Title: ARG2 (Arginase-2, mitochondrial) in Bos taurus

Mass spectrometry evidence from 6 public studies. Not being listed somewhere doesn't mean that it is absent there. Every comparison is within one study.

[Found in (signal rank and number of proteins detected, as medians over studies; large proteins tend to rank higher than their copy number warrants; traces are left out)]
* blastocyst [rank 580 of 2200 (2 studies, 570 to 590)]
* 4-6 cell embryo [rank 960 of 1600 (1 study)]
* embryo [rank 1100 of 1700 (1 study)]
* 8-12 cell embryo [rank 1100 of 1600 (1 study)]
* sperm [rank 1400 of 2100 (2 studies, 1100 to 1600)]

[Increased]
* pools of 4 in vivo-developed embryos from Holstein donor cows; blastocyst vs 8-12 cell stage: 4.7-fold (n=4)

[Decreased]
* primary bovine myoblast lines derived from skeletal muscle and expanded in culture; conventional differentiation medium vs undifferentiated myoblasts in myoblast medium: 2.6-fold (n=2)